Trypanosoma cruzi C4B63_87g12 Putative cytochrome c1, heme protein, mitochondrial

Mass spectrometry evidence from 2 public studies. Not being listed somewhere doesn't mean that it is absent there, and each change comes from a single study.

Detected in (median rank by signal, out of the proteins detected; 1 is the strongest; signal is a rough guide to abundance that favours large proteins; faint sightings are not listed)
- trypomastigotes | no. 330 of 2300 (1 study)

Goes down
- Trypanosoma cruzi Sylvio X10 amastigotes purified from infected H9-C2 cardiomyocyte cultures vs Trypanosoma cruzi Sylvio X10 epimastigotes from axenic culture | amastigotes vs epimastigotes | 1.7× (n=4)
- Trypanosoma cruzi Sylvio X10 cell culture-derived trypomastigotes from infected H9-C2 cardiomyocyte cultures vs Trypanosoma cruzi Sylvio X10 epimastigotes from axenic culture | cell-derived trypomastigotes vs epimastigotes | 1.8× (n=4)